**Proteins co-purifying with Myc-tagged DTX4 from human HEK293 cells**

Myc-tagged full-length DTX4 was overexpressed in human embryonic kidney HEK293 cells and pulled down with anti-Myc beads, and the bound proteins were compared with empty-vector pull-downs. DTX4 is a member of the Deltex family of RING-type E3 ubiquitin ligases, which share a C-terminal domain proposed to bind ADP-ribose.

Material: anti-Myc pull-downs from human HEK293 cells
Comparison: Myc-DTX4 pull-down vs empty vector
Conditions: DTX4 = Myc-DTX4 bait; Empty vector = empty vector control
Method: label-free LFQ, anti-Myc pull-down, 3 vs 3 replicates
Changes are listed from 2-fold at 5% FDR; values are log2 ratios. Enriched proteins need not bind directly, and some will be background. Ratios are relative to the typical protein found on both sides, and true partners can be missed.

Of 535 proteins compared, 2 were enriched.

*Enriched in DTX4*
gene,accession,protein_name,log2_ratio,same_direction_in
HSPA8,P11142,Heat shock cognate 71 kDa protein,+2.1,3/3

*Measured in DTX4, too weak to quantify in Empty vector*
symbol,accession,description,replicates_detected
DTX4,Q9Y2E6,E3 ubiquitin-protein ligase DTX4,3/3

Besides the bait, only the constitutive chaperone HSPA8 (HSC70) is enriched. This is a frequent companion of overexpressed tagged proteins and need not indicate a specific functional interaction.